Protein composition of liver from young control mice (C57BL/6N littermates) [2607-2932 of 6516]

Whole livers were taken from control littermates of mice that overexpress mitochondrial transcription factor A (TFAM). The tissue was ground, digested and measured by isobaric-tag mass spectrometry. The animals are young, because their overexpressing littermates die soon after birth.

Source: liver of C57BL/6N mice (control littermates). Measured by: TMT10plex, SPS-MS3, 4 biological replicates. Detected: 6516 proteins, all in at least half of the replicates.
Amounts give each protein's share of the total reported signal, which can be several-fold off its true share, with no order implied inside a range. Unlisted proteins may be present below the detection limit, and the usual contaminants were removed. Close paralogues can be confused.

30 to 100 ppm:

| gene name | description |
| --- | --- |
| Aars2 | Alanine--tRNA ligase, mitochondrial |
| Aatf | Protein AATF |
| Abca1 | Phospholipid-transporting ATPase ABCA1 |
| Abca8b | ABC-type organic anion transporter ABCA8B |
| Abcb4 | Phosphatidylcholine translocator ABCB4 |
| Abcb7 | Iron-sulfur clusters transporter ABCB7, mitochondrial |
| Abcc6 | ATP-binding cassette sub-family C member 6 |
| Abcg2 | Broad substrate specificity ATP-binding cassette transporter ABCG2 |
| Actr1a | Alpha-centractin |
| Adsl | Adenylosuccinate lyase |
| Adss2 | Adenylosuccinate synthetase isozyme 2 |
| Aftph | Aftiphilin |
| Agfg1 | Arf-GAP domain and FG repeat-containing protein 1 |
| Agk | Acylglycerol kinase, mitochondrial |
| AI182371 | Expressed sequence AI182371 |
| Aip | AH receptor-interacting protein |
| Alkbh5 | RNA demethylase ALKBH5 |
| Als2 | Alsin |
| Anapc7 | Anaphase-promoting complex subunit 7 |
| Angptl3 | Angiopoietin-related protein 3 |
| Ankfy1 | Rabankyrin-5 |
| Ankhd1 | Ankyrin repeat and KH domain containing 1 |
| Anp32b | Acidic leucine-rich nuclear phosphoprotein 32 family member B |
| Ap3d1 | AP-3 complex subunit delta-1 |
| Apip | Methylthioribulose-1-phosphate dehydratase |
| Apoc3 | Apolipoprotein C-III |
| Apoo | MICOS complex subunit Mic26 |
| Arfgef1 | Brefeldin A-inhibited guanine nucleotide-exchange protein 1 |
| Arhgap18 | Rho GTPase-activating protein 18 |
| Arhgap21 | Rho GTPase-activating protein 21 |
| Arhgap45 | Rho GTPase-activating protein 45 |
| Arhgef2 | Rho guanine nucleotide exchange factor 2 |
| Arpp19 | cAMP-regulated phosphoprotein 19 |
| Asap2 | Arf-GAP with SH3 domain, ANK repeat and PH domain-containing protein 2 |
| Atp2b1 | Plasma membrane calcium-transporting ATPase 1 |
| Atp5f1e | ATP synthase F(1) complex subunit epsilon, mitochondrial |
| Atp5mf | ATP synthase F(0) complex subunit f, mitochondrial |
| Atp5mj | ATP synthase F(0) complex subunit j, mitochondrial |
| Atxn3 | Ataxin-3 |
| Bag6 | Large proline-rich protein BAG6 |
| Bcl9l | B-cell CLL/lymphoma 9-like protein |
| Bles03 | UPF0696 protein C11orf68 homolog |
| Bmp2k | BMP-2-inducible protein kinase |
| Bnip1 | Vesicle transport protein SEC20 |
| Bola2 | BolA-like protein 2 |
| Brd3 | Bromodomain-containing protein 3 |
| C1qbp | Complement component 1 Q subcomponent-binding protein, mitochondrial |
| Cad | Multifunctional protein CAD |
| Camsap3 | Calmodulin-regulated spectrin-associated protein 3 |
| Capns1 | Calpain small subunit 1 |
| Capza1 | F-actin-capping protein subunit alpha-1 |
| Carm1 | Histone-arginine methyltransferase CARM1 |
| Ccdc50 | Coiled-coil domain-containing protein 50 |
| Cd2bp2 | CD2 antigen cytoplasmic tail-binding protein 2 |
| Cdk1 | Cyclin-dependent kinase 1 |
| Cdk13 | Cyclin-dependent kinase 13 |
| Cep131 | Centrosomal protein of 131 kDa |
| Cetn2 | Centrin-2 |
| Chid1 | Chitinase domain-containing protein 1 |
| Chmp1a | Charged multivesicular body protein 1a |
| Chmp1b2 | Charged multivesicular body protein 1B2 |
| Chmp2b | Charged multivesicular body protein 2b |
| Cmas | N-acylneuraminate cytidylyltransferase |
| Cnbp | CCHC-type zinc finger nucleic acid binding protein |
| Cog1 | Conserved oligomeric Golgi complex subunit 1 |
| Commd3 | COMM domain-containing protein 3 |
| Copg2 | Coatomer subunit gamma-2 |
| Copz1 | Coatomer subunit zeta-1 |
| Cox19 | Cytochrome c oxidase assembly protein COX19 |
| Cpne1 | Copine-1 |
| Cpne3 | Copine-3 |
| Cpsf1 | Cleavage and polyadenylation specificity factor subunit 1 |
| Creb1 | Cyclic AMP-responsive element-binding protein 1 |
| Crebbp | Histone lysine acetyltransferase CREBBP |
| Crnkl1 | Crooked neck-like protein 1 |
| Cryzl2 | Quinone oxidoreductase-like protein 2 |
| Csk | Tyrosine-protein kinase CSK |
| Csnk2b | Casein kinase II subunit beta |
| Cstf3 | Cleavage stimulation factor subunit 3 |
| Ctbp1 | C-terminal-binding protein 1 |
| Ctif | CBP80/20-dependent translation initiation factor |
| Ctsz | Cathepsin Z |
| Cul1 | Cullin-1 |
| Cul2 | Cullin-2 |
| Cyp2c50 | Cytochrome P450 2C50 |
| Cyp3a25 | Cytochrome P450 3A25 |
| Cyp4a14 | Cytochrome P450 4A14 |
| Dbn1 | Drebrin |
| Dennd2b | DENN domain-containing protein 2B |
| Dera | Deoxyribose-phosphate aldolase |
| Dhx30 | ATP-dependent RNA helicase DHX30 |
| Dnajc1 | DnaJ homolog subfamily C member 1 |
| Dock1 | Dedicator of cytokinesis protein 1 |
| Ebna1bp2 | Probable rRNA-processing protein EBP2 |
| Eif2b2 | Translation initiation factor eIF2B subunit beta |
| Eif3f | Eukaryotic translation initiation factor 3 subunit F |
| Eif4ebp2 | Eukaryotic translation initiation factor 4E-binding protein 2 |
| Eif4enif1 | Eukaryotic translation initiation factor 4E transporter |
| Ensa | Alpha-endosulfine |
| Etfrf1 | Electron transfer flavoprotein regulatory factor 1 |
| Exoc3 | Exocyst complex component 3 |
| Exoc4 | Exocyst complex component 4 |
| F5 | Coagulation factor V |
| Faf2 | FAS-associated factor 2 |
| Farp1 | FERM, ARHGEF and pleckstrin domain-containing protein 1 |
| Fdx2 | Ferredoxin-2, mitochondrial |
| Fer | Tyrosine-protein kinase Fer |
| Fhit | Bis(5'-adenosyl)-triphosphatase |
| Fkbp7 | Peptidyl-prolyl cis-trans isomerase FKBP7 |
| Flot2 | Flotillin-2 |
| Fnbp1 | Formin-binding protein 1 |
| Fndc3a | Fibronectin type-III domain-containing protein 3A |
| Fxr2 | RNA-binding protein FXR2 |
| Fyttd1 | UAP56-interacting factor |
| Gale | UDP-glucose 4-epimerase |
| Gamt | Guanidinoacetate N-methyltransferase |
| Gas2 | Growth arrest-specific protein 2 |
| Gatm | Glycine amidinotransferase, mitochondrial |
| Gba1 | Lysosomal acid glucosylceramidase |
| Gbp3 | Guanylate-binding protein 3 |
| Gbp6 | Guanylate-binding protein 6 |
| Gga1 | ADP-ribosylation factor-binding protein GGA1 |
| Ghr | Growth hormone receptor |
| Gmfb | Glia maturation factor beta |
| Gmppa | Mannose-1-phosphate guanylyltransferase regulatory subunit alpha |
| Gnb2 | Guanine nucleotide-binding protein G(I)/G(S)/G(T) subunit beta-2 |
| Gng11 | Guanine nucleotide-binding protein G(I)/G(S)/G(O) subunit gamma-11 |
| Gnl3 | Guanine nucleotide-binding protein-like 3 |
| Gnpda1 | Glucosamine-6-phosphate deaminase 1 |
| Gosr2 | Golgi SNAP receptor complex member 2 |
| Gpkow | G-patch domain and KOW motifs-containing protein |
| Gprin3 | G protein-regulated inducer of neurite outgrowth 3 |
| Gstm7 | Glutathione S-transferase Mu 7 |
| Gstt3 | Glutathione S-transferase theta-3 |
| Gtf3c1 | General transcription factor 3C polypeptide 1 |
| Gtf3c2 | General transcription factor 3C polypeptide 2 |
| Gyg1 | Glycogenin-1 |
| H2-Q10 | H-2 class I histocompatibility antigen, Q10 alpha chain |
| Hdhd5 | Haloacid dehalogenase-like hydrolase domain-containing 5 |
| Homer2 | Homer protein homolog 2 |
| Hprt1 | Hypoxanthine-guanine phosphoribosyltransferase |
| Hsd17b11 | Estradiol 17-beta-dehydrogenase 11 |
| Hypk | Huntingtin-interacting protein K |
| Iigp1c | Interferon inducible GTPase 1C |
| Ilf2 | Interleukin enhancer-binding factor 2 |
| Inf2 | Inverted formin-2 |
| Inpp5f | Phosphatidylinositide phosphatase SAC2 |
| Itga8 | Integrin alpha-8 |
| Kctd12 | BTB/POZ domain-containing protein KCTD12 |
| Kera | Keratocan |
| Kif3b | Kinesin-like protein KIF3B |
| Klc1 | Kinesin light chain 1 |
| Lamtor1 | Ragulator complex protein LAMTOR1 |
| Larp1b | La ribonucleoprotein 1B |
| Lbr | Delta(14)-sterol reductase LBR |
| Ldlrap1 | Low density lipoprotein receptor adapter protein 1 |
| Leo1 | RNA polymerase-associated protein LEO1 |
| Lias | Lipoyl synthase, mitochondrial |
| Lig1 | DNA ligase 1 |
| Limd1 | LIM domain-containing protein 1 |
| Lyar | Cell growth-regulating nucleolar protein |
| Lypla1 | Acyl-protein thioesterase 1 |
| Lypla2 | Acyl-protein thioesterase 2 |
| Lyrm2 | LYR motif-containing protein 2 |
| Magix | PDZ domain-containing protein MAGIX |
| Man2b2 | Epididymis-specific alpha-mannosidase |
| Map4k5 | Mitogen-activated protein kinase kinase kinase kinase 5 |
| Mapk3 | Mitogen-activated protein kinase 3 |
| Mapk9 | Mitogen-activated protein kinase 9 |
| Mark3 | MAP/microtubule affinity-regulating kinase 3 |
| Mavs | Mitochondrial antiviral-signaling protein |
| Mcm7 | DNA replication licensing factor MCM7 |
| Med4 | Mediator of RNA polymerase II transcription subunit 4 |
| Mepce | 7SK snRNA methylphosphate capping enzyme |
| Mib1 | E3 ubiquitin-protein ligase MIB1 |
| Mical3 | [F-actin]-monooxygenase MICAL3 |
| Mier1 | Mesoderm induction early response protein 1 |
| Mnat1 | CDK-activating kinase assembly factor MAT1 |
| Mocs2 | Molybdopterin synthase catalytic subunit |
| Mospd2 | Motile sperm domain-containing protein 2 |
| Mpc1 | Mitochondrial pyruvate carrier 1 |
| Mrpl38 | Large ribosomal subunit protein mL38 |
| Mrpl45 | Large ribosomal subunit protein mL45 |
| Mrpl50 | Large ribosomal subunit protein mL50 |
| Mrps16 | Small ribosomal subunit protein bS16m |
| Mrps25 | Small ribosomal subunit protein mS25 |
| Mrps30 | Large ribosomal subunit protein mL65 |
| Mrps35 | Small ribosomal subunit protein mS35 |
| Mrps6 | Small ribosomal subunit protein bS6m |
| Msi2 | RNA-binding protein Musashi homolog 2 |
| Mtm1 | Myotubularin |
| Mtpap | Poly(A) RNA polymerase, mitochondrial |
| Myo5b | Unconventional myosin-Vb |
| Naa10/Naa11 | N-alpha-acetyltransferase 10 |
| Naa35 | N-alpha-acetyltransferase 35, NatC auxiliary subunit |
| Nadk | NAD kinase |
| Ncoa2 | Nuclear receptor coactivator 2 |
| Nfib | Nuclear factor 1 B-type |
| Ngp | Neutrophilic granule protein |
| Nhlrc3 | NHL repeat-containing protein 3 |
| Nhsl3 | NHS-like protein 3 |
| Niban1 | Protein Niban 1 |
| Nop14 | Nucleolar protein 14 |
| Nosip | Nitric oxide synthase-interacting protein |
| Nostrin | Nostrin |
| Npc2 | NPC intracellular cholesterol transporter 2 |
| Nqo1 | NAD(P)H dehydrogenase [quinone] 1 |
| Nsd3 | Histone-lysine N-methyltransferase NSD3 |
| Nt5c | 5'(3')-deoxyribonucleotidase, cytosolic type |
| Nt5c2 | Cytosolic purine 5'-nucleotidase |
| Nudt16 | U8 snoRNA-decapping enzyme |
| Nudt7 | Peroxisomal coenzyme A diphosphatase NUDT7 |
| Nup210 | Nuclear pore membrane glycoprotein 210 |
| Oga | Protein O-GlcNAcase |
| Osbpl11 | Oxysterol-binding protein-related protein 11 |
| Oxsr1 | Serine/threonine-protein kinase OSR1 |
| P3h1 | Prolyl 3-hydroxylase 1 |
| Pafah1b3 | Platelet-activating factor acetylhydrolase IB subunit alpha1 |
| Parp9 | Protein mono-ADP-ribosyltransferase PARP9 |
| Pars2 | Probable proline--tRNA ligase, mitochondrial |
| Patj | InaD-like protein |
| Pcm1 | Pericentriolar material 1 protein |
| Pdk2 | [Pyruvate dehydrogenase (acetyl-transferring)] kinase isozyme 2, mitochondrial |
| Pea15 | Astrocytic phosphoprotein PEA-15 |
| Pelo | Protein pelota homolog |
| Pfkfb1 | 6-phosphofructo-2-kinase/fructose-2,6-bisphosphatase 1 |
| Pfkp | ATP-dependent 6-phosphofructokinase, platelet type |
| Pgpep1 | Pyroglutamyl-peptidase 1 |
| Phka2 | Phosphorylase b kinase regulatory subunit alpha, liver isoform |
| Plcb3 | 1-phosphatidylinositol 4,5-bisphosphate phosphodiesterase beta-3 |
| Plod1 | Procollagen-lysine,2-oxoglutarate 5-dioxygenase 1 |
| Plrg1 | Pleiotropic regulator 1 |
| Ppig | Peptidyl-prolyl cis-trans isomerase G |
| Ppil4 | Peptidyl-prolyl cis-trans isomerase-like 4 |
| Ppox | Protoporphyrinogen oxidase |
| Ppp2r2a | Serine/threonine-protein phosphatase 2A 55 kDa regulatory subunit B alpha isoform |
| Ppp3ca | Protein phosphatase 3 catalytic subunit alpha |
| Ppp6r1 | Serine/threonine-protein phosphatase 6 regulatory subunit 1 |
| Prcp | Lysosomal Pro-X carboxypeptidase |
| Prkab1 | 5'-AMP-activated protein kinase subunit beta-1 |
| Psd3 | PH and SEC7 domain-containing protein 3 |
| Psmb5 | Proteasome subunit beta type-5 |
| Ptpa | Serine/threonine-protein phosphatase 2A activator |
| Pycr2 | Pyrroline-5-carboxylate reductase 2 |
| Qsox1 | Sulfhydryl oxidase 1 |
| Rab3gap2 | Rab3 GTPase-activating protein non-catalytic subunit |
| Rab5a | Ras-related protein Rab-5A |
| Rif1 | Telomere-associated protein RIF1 |
| Ripk1 | Receptor-interacting serine/threonine-protein kinase 1 |
| Rps26 | Small ribosomal subunit protein eS26 |
| Rras2 | Ras-related protein R-Ras2 |
| Rrs1 | Ribosome biogenesis regulatory protein homolog |
| Rsu1 | Ras suppressor protein 1 |
| S100a11 | Protein S100-A11 |
| S100a6 | Protein S100-A6 |
| Sars2 | Serine--tRNA ligase, mitochondrial |
| Sash1 | SAM and SH3 domain-containing protein 1 |
| Sat2 | Thialysine N-epsilon-acetyltransferase |
| Scaf8 | SR-related and CTD-associated factor 8 |
| Sdsl | Serine dehydratase-like |
| Sec24b | SEC24 homolog B, COPII coat complex component |
| Serpina1c | Alpha-1-antitrypsin 1-3 |
| Serpinb1a | Leukocyte elastase inhibitor A |
| Serping1 | Plasma protease C1 inhibitor |
| Sfr1 | Swi5-dependent recombination DNA repair protein 1 homolog |
| Sh3d19 | SH3 domain-containing protein 19 |
| Sipa1l1 | Signal-induced proliferation-associated 1-like protein 1 |
| Slc25a42 | Mitochondrial coenzyme A transporter SLC25A42 |
| Smu1 | WD40 repeat-containing protein SMU1 |
| Snrpb2 | U2 small nuclear ribonucleoprotein B'' |
| Sntb2 | Beta-2-syntrophin |
| Snx27 | Sorting nexin-27 |
| Spats2 | Spermatogenesis-associated serine-rich protein 2 |
| Specc1l | Cytospin-A |
| Srgap2 | SLIT-ROBO Rho GTPase-activating protein 2 |
| Ssr3 | Translocon-associated protein subunit gamma |
| Stk3 | Serine/threonine-protein kinase 3 |
| Strip1 | Striatin-interacting protein 1 |
| Strn | Striatin |
| Stub1 | E3 ubiquitin-protein ligase CHIP |
| Sult1b1 | Sulfotransferase 1B1 |
| Sumo1 | Small ubiquitin-related modifier 1 |
| Taf15 | TAF15 RNA polymerase II, TATA box binding protein (TBP)-associated factor |
| Taf7 | Transcription initiation factor TFIID subunit 7 |
| Tbc1d15 | TBC1 domain family member 15 |
| Tbcb | Tubulin-folding cofactor B |
| Tes | Testin |
| Tex2 | Testis-expressed protein 2 |
| Tfr2 | Transferrin receptor protein 2 |
| Tgtp2/Tgtp1 | T-cell-specific guanine nucleotide triphosphate-binding protein 2 |
| Thnsl2 | Threonine synthase-like 2 |
| Tmf1 | TATA element modulatory factor |
| Tmx1 | Thioredoxin-related transmembrane protein 1 |
| Tmx3 | Protein disulfide-isomerase TMX3 |
| Tnpo1 | Transportin-1 |
| Tom1l1 | TOM1-like protein 1 |
| Top2a | DNA topoisomerase 2-alpha |
| Trim33 | E3 ubiquitin-protein ligase TRIM33 |
| Trim56 | E3 ubiquitin-protein ligase TRIM56 |
| Trmt10c | tRNA methyltransferase 10 homolog C |
| Trmt1l | tRNA (guanine(27)-N(2))-dimethyltransferase |
| Txndc17 | Thioredoxin domain-containing protein 17 |
| Uap1l1 | UDP-N-acetylhexosamine pyrophosphorylase-like protein 1 |
| Uba5 | Ubiquitin-like modifier-activating enzyme 5 |
| Ube3a | Ubiquitin-protein ligase E3A |
| Ubr5 | E3 ubiquitin-protein ligase UBR5 |
| Upf3b | UPF3 regulator of nonsense transcripts homolog B (yeast) |
| Usp9x | Ubiquitin carboxyl-terminal hydrolase 9X |
| Vbp1 | Prefoldin subunit 3 |
| Vps29 | Vacuolar protein sorting-associated protein 29 |
| Vps4a | Vacuolar protein sorting-associated protein 4A |
| Wdr20 | WD repeat-containing protein 20 |
| Wdr33 | pre-mRNA 3' end processing protein WDR33 |
| Wdr70 | WD repeat-containing protein 70 |
| Wdr91 | WD repeat-containing protein 91 |
| Xylb | Xylulose kinase |
| Ythdf2 | YTH domain-containing family protein 2 |
| Yy1 | Transcriptional repressor protein YY1 |
| Zbtb8os | Protein archease |
| Zc3h7b | Zinc finger CCCH type containing 7B |
| Zfand6 | AN1-type zinc finger protein 6 |
| Zfp36l1 | mRNA decay activator protein ZFP36L1 |
| Zfyve1 | Zinc finger FYVE domain-containing protein 1 |
| Znf22 | Zinc finger protein 22 |
| Zranb2 | Zinc finger Ran-binding domain-containing protein 2 |
| Zwint | Outer kinetochore KNL1 complex subunit ZWINT |